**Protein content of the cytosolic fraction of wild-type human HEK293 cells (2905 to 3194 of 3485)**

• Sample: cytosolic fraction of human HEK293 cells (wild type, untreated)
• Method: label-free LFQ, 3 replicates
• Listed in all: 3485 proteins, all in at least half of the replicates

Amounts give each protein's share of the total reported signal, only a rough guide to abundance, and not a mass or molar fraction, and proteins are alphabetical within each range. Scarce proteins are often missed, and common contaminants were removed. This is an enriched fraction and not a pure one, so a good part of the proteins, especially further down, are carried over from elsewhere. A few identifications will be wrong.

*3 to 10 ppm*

| Gene name | Description |
| --- | --- |
| ABLIM1 | Actin-binding LIM protein 1 |
| ABT1 | Activator of basal transcription 1 |
| ACTR6 | Actin-related protein 6 |
| AGAP3 | Arf-GAP with GTPase, ANK repeat and PH domain-containing protein 3 |
| AGTPBP1 | Cytosolic carboxypeptidase 1 |
| AIDA | Axin interactor, dorsalization-associated protein |
| ALKBH4 | Alpha-ketoglutarate-dependent dioxygenase alkB homolog 4 |
| ANKZF1 | tRNA endonuclease ANKZF1 |
| AP3M2 | AP-3 complex subunit mu-2 |
| ARFGEF2 | Brefeldin A-inhibited guanine nucleotide-exchange protein 2 |
| ARHGAP17 | Rho GTPase-activating protein 17 |
| ARHGAP35 | Rho GTPase-activating protein 35 |
| ARHGAP8 | Rho GTPase-activating protein 8 |
| ARL14EP | ARL14 effector protein |
| ARL8A | ADP-ribosylation factor-like protein 8A |
| ASB3 | Ankyrin repeat and SOCS box protein 3 |
| ASDURF | ASNSD1 upstream open reading frame protein |
| ATG12 | Ubiquitin-like protein ATG12 |
| ATG4C | Cysteine protease ATG4C |
| AURKB | Aurora kinase B |
| BCAS3 | BCAS3 microtubule associated cell migration factor |
| BLTP3A | Bridge-like lipid transfer protein family member 3A |
| BLTP3B | Bridge-like lipid transfer protein family member 3B |
| BNIP2 | BCL2/adenovirus E1B 19 kDa protein-interacting protein 2 |
| BRD4 | Bromodomain-containing protein 4 |
| C16orf87 | UPF0547 protein C16orf87 |
| C17orf75 | Protein Njmu-R1 |
| C1orf122 | Uncharacterized protein C1orf122 |
| C1orf50 | Uncharacterized protein C1orf50 |
| C2CD5 | C2 domain-containing protein 5 |
| C2orf76 | UPF0538 protein C2orf76 |
| C7orf25 | UPF0415 protein C7orf25 |
| CADPS2 | Calcium-dependent secretion activator 2 |
| CASK | Peripheral plasma membrane protein CASK |
| CAT | Catalase |
| CBL | E3 ubiquitin-protein ligase CBL |
| CCNA2 | Cyclin-A2 |
| CCNB2 | G2/mitotic-specific cyclin-B2 |
| CCNK | Cyclin-K |
| CCNL1 | Cyclin-L1 |
| CDK16 | Cyclin-dependent kinase 16 |
| CELF1 | CUGBP Elav-like family member 1 |
| CENPK | Centromere protein K |
| CEP85 | Centrosomal protein of 85 kDa |
| CHD1L | Chromodomain-helicase-DNA-binding protein 1-like |
| CHMP2B | Charged multivesicular body protein 2b |
| CLASRP | CLK4-associating serine/arginine rich protein |
| CMSS1 | Protein CMSS1 |
| CNOT10 | CCR4-NOT transcription complex subunit 10 |
| CNOT4 | CCR4-NOT transcription complex subunit 4 |
| COMMD9 | COMM domain-containing protein 9 |
| CPSF1 | Cleavage and polyadenylation specificity factor subunit 1 |
| CRTC1 | CREB-regulated transcription coactivator 1 |
| CRTC2 | CREB-regulated transcription coactivator 2 |
| CUEDC2 | CUE domain-containing protein 2 |
| CYCS | Cytochrome c |
| DCAF5 | DDB1- and CUL4-associated factor 5 |
| DDX27 | Probable ATP-dependent RNA helicase DDX27 |
| DDX52 | Probable ATP-dependent RNA helicase DDX52 |
| DDX59 | Probable ATP-dependent RNA helicase DDX59 |
| DENND4A | C-myc promoter-binding protein |
| DNAJC12 | DnaJ homolog subfamily C member 12 |
| DNAJC17 | DnaJ homolog subfamily C member 17 |
| DNAJC6 | Auxilin |
| DNAJC9 | DnaJ homolog subfamily C member 9 |
| DTNBP1 | Dysbindin |
| DTWD2 | tRNA-uridine aminocarboxypropyltransferase 2 |
| DXO | Decapping and exoribonuclease protein |
| DYM | Dymeclin |
| DYNLL2 | Dynein light chain 2, cytoplasmic |
| EID2 | EP300-interacting inhibitor of differentiation 2 |
| EIF4ENIF1 | Eukaryotic translation initiation factor 4E transporter |
| EPB41L3 | Band 4.1-like protein 3 |
| EPHX2 | Bifunctional epoxide hydrolase 2 |
| EPM2AIP1 | EPM2A-interacting protein 1 |
| ERICH1 | Glutamate-rich protein 1 |
| ETFB | Electron transfer flavoprotein subunit beta |
| EXOC2 | Exocyst complex component 2 |
| FAM107B | Protein FAM107B |
| FAM111B | Serine protease FAM111B |
| FAM118A | Protein FAM118A |
| FAM118B | Protein FAM118B |
| FBXO3 | F-box only protein 3 |
| FBXO4 | F-box only protein 4 |
| FBXW11 | F-box/WD repeat-containing protein 11 |
| FCSK | L-fucose kinase |
| FHL2 | Four and a half LIM domains protein 2 |
| FKBP15 | FK506-binding protein 15 |
| FLYWCH2 | FLYWCH family member 2 |
| FNBP1 | Formin-binding protein 1 |
| GATD3 | Glutamine amidotransferase-like class 1 domain-containing protein 3, mitochondrial |
| GCHFR | GTP cyclohydrolase 1 feedback regulatory protein |
| GEMIN2 | Gem-associated protein 2 |
| GEMIN7 | Gem-associated protein 7 |
| GGA2 | ADP-ribosylation factor-binding protein GGA2 |
| GID4 | Glucose-induced degradation protein 4 homolog |
| GK/GK3 | Glycerol kinase |
| GLTP | Glycolipid transfer protein |
| GOT2 | Aspartate aminotransferase, mitochondrial |
| GPATCH11 | G patch domain-containing protein 11 |
| GRIP1 | Glutamate receptor-interacting protein 1 |
| GSK3B | Glycogen synthase kinase-3 beta |
| GSTCD | Glutathione S-transferase C-terminal domain-containing protein |
| GTF2A2 | Transcription initiation factor IIA subunit 2 |
| GTF2E1 | General transcription factor IIE subunit 1 |
| GTF2E2 | Transcription initiation factor IIE subunit beta |
| GTF2H3 | General transcription factor IIH subunit 3 |
| H1-10 | Histone H1.10 |
| HAUS4 | HAUS augmin-like complex subunit 4 |
| HDAC8 | Histone deacetylase 8 |
| HELB | DNA helicase B |
| HERC1 | Probable E3 ubiquitin-protein ligase HERC1 |
| HIBCH | 3-hydroxyisobutyryl-CoA hydrolase, mitochondrial |
| HINT3 | Adenosine 5'-monophosphoramidase HINT3 |
| HPS6 | BLOC-2 complex member HPS6 |
| IDH3A | Isocitrate dehydrogenase [NAD] subunit alpha, mitochondrial |
| ILK | Scaffold protein ILK |
| ILRUN | Protein ILRUN |
| IMP3 | U3 small nucleolar ribonucleoprotein protein IMP3 |
| INPP1 | Inositol polyphosphate 1-phosphatase |
| INPP5F | Phosphatidylinositide phosphatase SAC2 |
| INTS7 | Integrator complex subunit 7 |
| JADE3 | Protein Jade-3 |
| JMY | Junction-mediating and -regulatory protein |
| KAT7 | Histone acetyltransferase KAT7 |
| KBTBD11 | Kelch repeat and BTB domain-containing protein 11 |
| KIF3B | Kinesin-like protein KIF3B |
| KLHL42 | Kelch-like protein 42 |
| KLHL9/KLHL13 | Kelch-like protein 9 |
| KPNA5 | Importin subunit alpha-6 |
| L3HYPDH | Trans-3-hydroxy-L-proline dehydratase |
| LARP1B | La-related protein 1B |
| LIMS1/LIMS2 | LIM and senescent cell antigen-like-containing domain protein 1 |
| LRSAM1 | E3 ubiquitin-protein ligase LRSAM1 |
| LUZP1 | Leucine zipper protein 1 |
| MAPT | Microtubule-associated protein tau |
| MAZ | Myc-associated zinc finger protein |
| MB21D2 | Nucleotidyltransferase MB21D2 |
| MBD3 | Methyl-CpG-binding domain protein 3 |
| METTL2A | tRNA N(3)-cytidine methyltransferase METTL2A |
| MID1 | E3 ubiquitin-protein ligase Midline-1 |
| MSH3 | DNA mismatch repair protein Msh3 |
| MSI2 | RNA-binding protein Musashi homolog 2 |
| MTHFS | 5-formyltetrahydrofolate cyclo-ligase |
| MTMR14 | Phosphatidylinositol-3,5-bisphosphate 3-phosphatase MTMR14 |
| NANP | N-acylneuraminate-9-phosphatase |
| NCAPD3 | Condensin-2 complex subunit D3 |
| NCAPG2 | Condensin-2 complex subunit G2 |
| NCAPH2 | Condensin-2 complex subunit H2 |
| NDRG2 | Protein NDRG2 |
| NGLY1 | Peptide-N(4)-(N-acetyl-beta-glucosaminyl)asparagine amidase |
| NHEJ1 | Non-homologous end-joining factor 1 |
| NOP53 | Ribosome biogenesis protein NOP53 |
| NSRP1 | Nuclear speckle splicing regulatory protein 1 |
| NUDT16 | U8 snoRNA-decapping enzyme |
| NUFIP1 | FMR1-interacting protein NUFIP1 |
| NUP58 | Nucleoporin p58/p45 |
| P3H3 | Prolyl 3-hydroxylase 3 |
| PANK3 | Pantothenate kinase 3 |
| PAXBP1 | PAX3- and PAX7-binding protein 1 |
| PCLAF | PCNA-associated factor |
| PDCD11 | Protein RRP5 homolog |
| PDCL | Phosducin-like protein |
| PDLIM3 | PDZ and LIM domain protein 3 |
| PDPK1 | 3-phosphoinositide-dependent protein kinase 1 |
| PHAF1 | Phagosome assembly factor 1 |
| PHF23 | PHD finger protein 23 |
| PIP4K2A | Phosphatidylinositol 5-phosphate 4-kinase type-2 alpha |
| PLEKHF1 | Pleckstrin homology domain-containing family F member 1 |
| PLOD2 | Procollagen-lysine,2-oxoglutarate 5-dioxygenase 2 |
| PNISR | Arginine/serine-rich protein PNISR |
| PNPLA2 | Patatin-like phospholipase domain-containing protein 2 |
| POLDIP3 | Polymerase delta-interacting protein 3 |
| POLR1E | DNA-directed RNA polymerase I subunit RPA49 |
| POLR1G | DNA-directed RNA polymerase I subunit RPA34 |
| POLR3H | DNA-directed RNA polymerase III subunit RPC8 |
| POP5 | Ribonuclease P/MRP protein subunit POP5 |
| PPIP5K2 | Inositol hexakisphosphate and diphosphoinositol-pentakisphosphate kinase 2 |
| PPP4R3B | Serine/threonine-protein phosphatase 4 regulatory subunit 3B |
| PRMT9 | Protein arginine N-methyltransferase 9 |
| PRXL2B | Prostamide/prostaglandin F synthase |
| PSAP | Prosaposin |
| PTBP2 | Polypyrimidine tract-binding protein 2 |
| PTGR1 | Prostaglandin reductase 1 |
| PUDP | Pseudouridine-5'-phosphatase |
| PUM3 | Pumilio homolog 3 |
| PYROXD1 | Pyridine nucleotide-disulfide oxidoreductase domain-containing protein 1 |
| RAB10 | Ras-related protein Rab-10 |
| RAF1 | RAF proto-oncogene serine/threonine-protein kinase |
| RALGAPB | Ral GTPase-activating protein subunit beta |
| RASA1 | Ras GTPase-activating protein 1 |
| RASAL2 | Ras GTPase-activating protein nGAP |
| RBBP5 | Retinoblastoma-binding protein 5 |
| RBM15 | RNA-binding protein 15 |
| RCHY1 | RING finger and CHY zinc finger domain-containing protein 1 |
| RIOX2 | Ribosomal oxygenase 2 |
| RNF123 | E3 ubiquitin-protein ligase RNF123 |
| RNF220 | E3 ubiquitin-protein ligase RNF220 |
| RNF25 | E3 ubiquitin-protein ligase RNF25 |
| RRP9 | U3 small nucleolar RNA-interacting protein 2 |
| RSL24D1 | Probable ribosome biogenesis protein RLP24 |
| RTF2 | Replication termination factor 2 |
| RWDD4 | RWD domain-containing protein 4 |
| SALL2 | Sal-like protein 2 |
| SCYL3 | Protein-associating with the carboxyl-terminal domain of ezrin |
| SEC24B | Protein transport protein Sec24B |
| SELENOF | Selenoprotein F |
| SELENOO | Protein adenylyltransferase SelO, mitochondrial |
| SEPTIN6 | Septin-6 |
| SERPINA10 | Protein Z-dependent protease inhibitor |
| SH2D4A | SH2 domain-containing protein 4A |
| SH3BGRL2 | SH3 domain-binding glutamic acid-rich-like protein 2 |
| SHOC2 | Leucine-rich repeat protein SHOC-2 |
| SHQ1 | Protein SHQ1 homolog |
| SIKE1 | Suppressor of IKBKE 1 |
| SIN3A | Paired amphipathic helix protein Sin3a |
| SMAP2 | Stromal membrane-associated protein 2 |
| SMG1 | Serine/threonine-protein kinase SMG1 |
| SMG5 | Nonsense-mediated mRNA decay factor SMG5 |
| SNAP23 | Synaptosomal-associated protein 23 |
| SNUPN | Snurportin-1 |
| SNX7 | Sorting nexin-7 |
| SPAG7 | Sperm-associated antigen 7 |
| STK38 | Serine/threonine-protein kinase 38 |
| STK38L | Serine/threonine-protein kinase 38-like |
| STXBP1 | Syntaxin-binding protein 1 |
| SUFU | Suppressor of fused homolog |
| SULT1A4/SULT1A3 | Sulfotransferase 1A4 |
| TAF10 | Transcription initiation factor TFIID subunit 10 |
| TAX1BP3 | Tax1-binding protein 3 |
| TBC1D17 | TBC1 domain family member 17 |
| TBC1D22A | TBC1 domain family member 22A |
| TCEAL4 | Transcription elongation factor A protein-like 4 |
| TCP11L1 | T-complex protein 11-like protein 1 |
| TDP1 | Tyrosyl-DNA phosphodiesterase 1 |
| TECPR1 | Tectonin beta-propeller repeat-containing protein 1 |
| TFDP1 | Transcription factor Dp-1 |
| TGS1 | Trimethylguanosine synthase |
| THYN1 | Thymocyte nuclear protein 1 |
| TIA1 | Cytotoxic granule associated RNA binding protein TIA1 |
| TIMM8A | Mitochondrial import inner membrane translocase subunit Tim8 A |
| TIMM8B | Mitochondrial import inner membrane translocase subunit Tim8 B |
| TMOD2 | Tropomodulin-2 |
| TOM1L1 | TOM1-like protein 1 |
| TONSL | Tonsoku-like protein |
| TOP1 | DNA topoisomerase 1 |
| TOR1AIP2 | Torsin-1A-interacting protein 2, isoform IFRG15 |
| TP53BP2 | Apoptosis-stimulating of p53 protein 2 |
| TRAP1 | Heat shock protein 75 kDa, mitochondrial |
| TRAPPC12 | Trafficking protein particle complex subunit 12 |
| TRAPPC2B/TRAPPC2 | Trafficking protein particle complex subunit 2B |
| TRAPPC5 | Trafficking protein particle complex subunit 5 |
| TRAPPC8 | Trafficking protein particle complex subunit 8 |
| TRIM11 | E3 ubiquitin-protein ligase TRIM11 |
| TSC22D3 | TSC22 domain family protein 3 |
| TSPYL1 | Testis-specific Y-encoded-like protein 1 |
| TTF2 | Transcription termination factor 2 |
| TTI2 | TELO2-interacting protein 2 |
| TUT1 | Speckle targeted PIP5K1A-regulated poly(A) polymerase |
| UBE2E1 | Ubiquitin-conjugating enzyme E2 E1 |
| UBE2G2 | Ubiquitin-conjugating enzyme E2 G2 |
| UBL5 | Ubiquitin-like protein 5 |
| UPRT | Uracil phosphoribosyltransferase homolog |
| USP1 | Ubiquitin carboxyl-terminal hydrolase 1 |
| USP8 | Ubiquitin carboxyl-terminal hydrolase 8 |
| UTP18 | U3 small nucleolar RNA-associated protein 18 homolog |
| UTP20 | Small subunit processome component 20 homolog |
| VPS35L | VPS35 endosomal protein-sorting factor-like |
| VPS45 | Vacuolar protein sorting-associated protein 45 |
| WAC | WW domain-containing adapter protein with coiled-coil |
| WASH3P/WASH2P/WASHC1/… | Putative WAS protein family homolog 3 |
| WASHC3 | WASH complex subunit 3 |
| WBP4 | WW domain-binding protein 4 |
| WDR47 | WD repeat-containing protein 47 |
| WDR54 | WD repeat-containing protein 54 |
| WDR75 | WD repeat-containing protein 75 |
| WDR81 | WD repeat-containing protein 81 |
| WDR83 | WD repeat domain-containing protein 83 |
| WDTC1 | WD and tetratricopeptide repeats protein 1 |
| XRCC3 | DNA repair protein XRCC3 |
| YAP1 | Transcriptional coactivator YAP1 |
| ZC3H7B | Zinc finger CCCH domain-containing protein 7B |
| ZER1 | Protein zer-1 homolog |
| ZFP36L2 | mRNA decay activator protein ZFP36L2 |
| ZMIZ2 | Zinc finger MIZ domain-containing protein 2 |
| ZMYND19 | Zinc finger MYND domain-containing protein 19 |
| ZNF326 | DBIRD complex subunit ZNF326 |
| ZNF503 | Zinc finger protein 503 |
| ZSCAN18 | Zinc finger and SCAN domain-containing protein 18 |
| ZSWIM8 | Zinc finger SWIM domain-containing protein 8 |